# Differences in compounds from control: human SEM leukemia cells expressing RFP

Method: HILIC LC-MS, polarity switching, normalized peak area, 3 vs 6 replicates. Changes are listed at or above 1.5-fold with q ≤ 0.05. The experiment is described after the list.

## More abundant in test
  Dihydroorotic acid  12x
  IMP  9.5x
  DHAP  4.9x
  Glycerol 3-phosphate  4x
  Carbamoyl aspartic acid  3.7x
  Sedoheptulose 7-phosphate  2.7x
  Argininosuccinic acid  2x
  GMP  2x
  NADH  1.9x
  Fructose 6-phosphate or Glucose 1-phosphate  1.9x
  Succinic acid  1.7x
  Fumaric acid  1.6x
  3-Phosphoglyceric acid  1.6x
  Malic acid  1.6x
  beta-Alanine  1.5x

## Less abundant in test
  Succinyl-CoA  4.8x
  Aspartic acid  4x
  Threonine  2.5x
  CAR 3:0  2x
  Glutamine  1.8x
  Glycerophosphocholine  1.6x
  Serine  1.6x

The comparison: SLC31A1 knockout vs control intergenic sgRNA, both expressing RFP. SLC31A1 (CTR1) is the main cell-surface copper importer, and copper is an essential cofactor of cytochrome c oxidase, complex IV of the mitochondrial respiratory chain. SEM B-cell acute lymphoblastic leukemia cells with SLC31A1 disrupted by CRISPR-Cas9 were sorted for loss of the protein and compared with cells carrying a guide aimed at an intergenic region. Both populations express red fluorescent protein as a control transgene and were grown in RPMI-1640 with 10% fetal bovine serum before HILIC LC-MS.

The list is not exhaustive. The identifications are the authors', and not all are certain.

The pyrimidine synthesis intermediates carbamoyl aspartate and dihydroorotate accumulate, and aspartate falls. This fits impaired respiration: dihydroorotate dehydrogenase needs the electron transport chain to reoxidize ubiquinone, and aspartate synthesis depends on respiration. IMP, DHAP and glycerol 3-phosphate also rise and succinyl-CoA drops, while the knockout cells are a sorted pool made with a single guide.